Title: Escherichia coli dgcZ – Diguanylate cyclase DgcZ [P31129]

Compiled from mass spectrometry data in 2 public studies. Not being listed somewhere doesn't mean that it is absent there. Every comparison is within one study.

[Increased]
  TMN vs water control — biofilms of Escherichia coli strain Ec223 — 2.3x (n=4)
  TMN vs water control — biofilms of Escherichia coli strain Ec775 — 2.2x (n=4)

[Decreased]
  tsp deletion vs wild type — Escherichia coli K-12 MG1655 cells in late stationary phase LB culture — 1.8x (n=3)